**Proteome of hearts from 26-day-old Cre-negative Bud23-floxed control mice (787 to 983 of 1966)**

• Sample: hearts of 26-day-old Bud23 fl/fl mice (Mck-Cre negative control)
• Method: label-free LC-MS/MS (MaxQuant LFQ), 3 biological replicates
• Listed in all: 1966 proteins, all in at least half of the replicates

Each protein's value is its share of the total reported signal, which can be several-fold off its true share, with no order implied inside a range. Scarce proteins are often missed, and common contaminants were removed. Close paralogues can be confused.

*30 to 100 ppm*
Acta1 (Actin, alpha skeletal muscle); Agk (Acylglycerol kinase, mitochondrial); Agpat3 (1-acyl-sn-glycerol-3-phosphate acyltransferase gamma); Aimp1 (Aminoacyl tRNA synthase complex-interacting multifunctional protein 1); Akr1a1 (Aldo-keto reductase family 1 member A1); Akr1b7 (Aldo-keto reductase family 1 member B7); Akr7a2 (Aflatoxin B1 aldehyde reductase member 2); Anp32b (Acidic leucine-rich nuclear phosphoprotein 32 family member B); Anxa7 (Annexin A7); Aoc3 (Amine oxidase [copper-containing] 3); Ap2a2 (AP-2 complex subunit alpha-2); Apip (Methylthioribulose-1-phosphate dehydratase); Apoe (Apolipoprotein E); Aqp1 (Aquaporin-1); Arl6ip5 (PRA1 family protein 3); Arpc2 (Actin-related protein 2/3 complex subunit 2); Arpc3 (Actin-related protein 2/3 complex subunit 3).
Arpc4 (Actin-related protein 2/3 complex subunit 4); Asph (Aspartyl/asparaginyl beta-hydroxylase); Atad1 (Outer mitochondrial transmembrane helix translocase); Atic (Bifunctional purine biosynthesis protein ATIC); Bcam (Basal cell adhesion molecule); Bckdha (2-oxoisovalerate dehydrogenase subunit alpha, mitochondrial); Bckdhb (2-oxoisovalerate dehydrogenase subunit beta, mitochondrial); Cacna2d1 (Voltage-dependent calcium channel subunit alpha-2/delta-1); Cap1 (Adenylyl cyclase-associated protein 1); Capn2 (Calpain-2 catalytic subunit); Cdc42 (Cell division control protein 42 homolog); Chchd2 (Coiled-coil-helix-coiled-coil-helix domain-containing protein 2); Clic4 (Chloride intracellular channel protein 4); Col1a1 (Collagen alpha-1(I) chain); Copb1 (Coatomer subunit beta); Cops4 (COP9 signalosome complex subunit 4); Cp (Ceruloplasmin).
Csnk2a1 (Casein kinase II subunit alpha); Csrp1 (Cysteine and glycine-rich protein 1); Ctsb (Cathepsin B); Cyb5a (Cytochrome b5); Dctn1 (Dynactin subunit 1); Ddt (D-dopachrome decarboxylase); Ddx1 (ATP-dependent RNA helicase DDX1); Dglucy (D-glutamate cyclase, mitochondrial); Dhrs7c (Dehydrogenase/reductase SDR family member 7C); Dhx9 (ATP-dependent RNA helicase A); Dnajb4 (DnaJ homolog subfamily B member 4); Dnm2 (Dynamin-2); Dtna (Dystrobrevin alpha); Eif2s1 (Eukaryotic translation initiation factor 2 subunit 1); Eif3b (Eukaryotic translation initiation factor 3 subunit B); Eif3c (Eukaryotic translation initiation factor 3 subunit C); Eif3d (Eukaryotic translation initiation factor 3 subunit D).
Eif3f (Eukaryotic translation initiation factor 3 subunit F); Eif4g1 (Eukaryotic translation initiation factor 4 gamma 1); Elob (Elongin-B); Eml2 (Echinoderm microtubule-associated protein-like 2); Endog (Endonuclease G, mitochondrial); Ephx1 (Epoxide hydrolase 1); Esyt1 (Extended synaptotagmin-1); F2 (Prothrombin); Farsa (Phenylalanine--tRNA ligase alpha subunit); Fbln5 (Fibulin-5); Fundc2 (FUN14 domain-containing protein 2); G3bp1 (Ras GTPase-activating protein-binding protein 1); Ganab (Neutral alpha-glucosidase AB); Gars1 (Glycine--tRNA ligase); Gbe1 (1,4-alpha-glucan-branching enzyme); Gk (Glycerol kinase); Glrx (Glutaredoxin-1).
Glul (Glutamine synthetase); Gmpr (GMP reductase 1); Gnb1 (Guanine nucleotide-binding protein G(I)/G(S)/G(T) subunit beta-1); Gpld1 (Phosphatidylinositol-glycan-specific phospholipase D); Gpx4 (Phospholipid hydroperoxide glutathione peroxidase GPX4); Gsta4 (Glutathione S-transferase A4); Gstz1 (Maleylacetoacetate isomerase); H1-1 (Histone H1.1); Hccs (Holocytochrome c-type synthase); Hnrnpa0 (Heterogeneous nuclear ribonucleoprotein A0); Hnrnpc (Heterogeneous nuclear ribonucleoproteins C1/C2); Hp1bp3 (Heterochromatin protein 1-binding protein 3); Hprt1 (Hypoxanthine-guanine phosphoribosyltransferase); Hsd17b4 (Peroxisomal multifunctional enzyme type 2); Hspb8 (Heat shock protein beta-8); Iars1 (Isoleucine--tRNA ligase, cytoplasmic); Igsf10 (Immunoglobulin superfamily member 10).
Isoc1 (Isochorismatase domain-containing protein 1); Itga6 (Integrin alpha-6); Itpa (Inosine triphosphate pyrophosphatase); Kars1 (Lysine--tRNA ligase); Ktn1 (Kinectin); Lama5 (Laminin subunit alpha-5); Lmod2 (Leiomodin-2); Lnpep (Leucyl-cystinyl aminopeptidase); Mecr (Enoyl-[acyl-carrier-protein] reductase, mitochondrial); Mrpl37 (Large ribosomal subunit protein mL37); Msra (Mitochondrial peptide methionine sulfoxide reductase); mt-Nd2 (NADH-ubiquinone oxidoreductase chain 2); Mthfd1 (C-1-tetrahydrofolate synthase, cytoplasmic); Mvp (Major vault protein); Myh10 (Myosin-10); Myl12b (Myosin regulatory light chain 12B); Nap1l4 (Nucleosome assembly protein 1-like 4).
Ndufb2 (NADH dehydrogenase [ubiquinone] 1 beta subcomplex subunit 2, mitochondrial); Nexn (Nexilin); Nit2 (Omega-amidase NIT2); Nme1 (Nucleoside diphosphate kinase A); Npm1 (Nucleophosmin); Nsfl1c (NSFL1 cofactor p47); Ola1 (Obg-like ATPase 1); Otub1 (Ubiquitin thioesterase OTUB1); Palmd (Palmdelphin); Pcbp2 (Poly(rC)-binding protein 2); Pdcd6ip (Programmed cell death 6-interacting protein); Pdia6 (Protein disulfide-isomerase A6); Perm1 (PGC-1 and ERR-induced regulator in muscle protein 1); Pgp (Glycerol-3-phosphate phosphatase); Picalm (Phosphatidylinositol-binding clathrin assembly protein); Pitrm1 (Presequence protease, mitochondrial); Pls3 (Plastin-3).
Pnp (Purine nucleoside phosphorylase); Popdc2 (Popeye domain-containing protein 2); Ppp1cb (Serine/threonine-protein phosphatase PP1-beta catalytic subunit); Prkar2a (cAMP-dependent protein kinase type II-alpha regulatory subunit); Psma2 (Proteasome subunit alpha type-2); Psma3 (Proteasome subunit alpha type-3); Psma6 (Proteasome subunit alpha type-6); Psmb1 (Proteasome subunit beta type-1); Psmb5 (Proteasome subunit beta type-5); Psmc2 (26S proteasome regulatory subunit 7); Psmd3 (26S proteasome non-ATPase regulatory subunit 3); Psmd4 (26S proteasome non-ATPase regulatory subunit 4); Psmd6 (26S proteasome non-ATPase regulatory subunit 6); Psmd7 (26S proteasome non-ATPase regulatory subunit 7); Ptbp1 (Polypyrimidine tract-binding protein 1); Ptcd3 (Small ribosomal subunit protein mS39); Ptges3 (Prostaglandin E synthase 3).
Ptgr3 (Prostaglandin reductase-3); Pura (Transcriptional activator protein Pur-alpha); Pygl (Glycogen phosphorylase, liver form); Rab18 (Ras-related protein Rab-18); Rab21 (Ras-related protein Rab-21); Rbm3 (RNA-binding protein 3); Rpl18a (Large ribosomal subunit protein eL20); Rpl26 (Large ribosomal subunit protein uL24); Rpl28 (Large ribosomal subunit protein eL28); Rpl31 (Large ribosomal subunit protein eL31); Rpl32/Rpl32-ps (Large ribosomal subunit protein eL32); Rpl38 (Large ribosomal subunit protein eL38); Rps20 (Small ribosomal subunit protein uS10); Rps26 (Small ribosomal subunit protein eS26); Sacm1l (Phosphatidylinositol-3-phosphatase SAC1); Scp2 (Sterol carrier protein 2); Sdr39u1 (Epimerase family protein SDR39U1).
Sec23a (Protein transport protein Sec23A); Septin7 (Septin-7); Sgcd (Delta-sarcoglycan); Sirt5 (NAD-dependent protein deacylase sirtuin-5, mitochondrial); Slc25a42 (Mitochondrial coenzyme A transporter SLC25A42); Snd1 (Staphylococcal nuclease domain-containing protein 1); Snrpd3 (Small nuclear ribonucleoprotein Sm D3); Spryd4 (SPRY domain-containing protein 4); Srsf7 (Serine/arginine-rich splicing factor 7); Svil (Supervillin); Synpo2 (Synaptopodin-2); Taldo1 (Transaldolase); Tardbp (TAR DNA-binding protein 43); Tbrg4 (FAST kinase domain-containing protein 4); Tmem143 (Transmembrane protein 143); Tmem65 (Transmembrane protein 65); Tmpo (Lamina-associated polypeptide 2, isoforms beta/delta/epsilon/gamma).
Tomm22 (Mitochondrial import receptor subunit TOM22 homolog); Tomm70 (Mitochondrial import receptor subunit TOM70); Tpp2 (Tripeptidyl-peptidase 2); Trim54 (Tripartite motif-containing protein 54); Txn2 (Thioredoxin, mitochondrial); Txnl1 (Thioredoxin-like protein 1); Usp14 (Ubiquitin carboxyl-terminal hydrolase 14); Vapa (Vesicle-associated membrane protein-associated protein A); Xpnpep1 (Xaa-Pro aminopeptidase 1); Ybx1/Ybx2 (Y-box-binding protein 1); Ywhab (14-3-3 protein beta/alpha).

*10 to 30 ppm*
Dhrs7 (Dehydrogenase/reductase SDR family member 7); Eif3l (Eukaryotic translation initiation factor 3 subunit L); Fblim1 (Filamin-binding LIM protein 1); Lpp (Lipoma-preferred partner homolog); Mapk1 (Mitogen-activated protein kinase 1); Mavs (Mitochondrial antiviral-signaling protein); Mrrf (Ribosome-recycling factor, mitochondrial); Ndufaf4 (NADH dehydrogenase [ubiquinone] 1 alpha subcomplex assembly factor 4); Nedd4 (E3 ubiquitin-protein ligase NEDD4); Pdpr (Pyruvate dehydrogenase phosphatase regulatory subunit, mitochondrial); Pmpcb (Mitochondrial-processing peptidase subunit beta); Prelp (Prolargin); Prxl2b (Prostamide/prostaglandin F synthase); Rab5a (Ras-related protein Rab-5A); Sgcg (Gamma-sarcoglycan); Tecr (Very-long-chain enoyl-CoA reductase).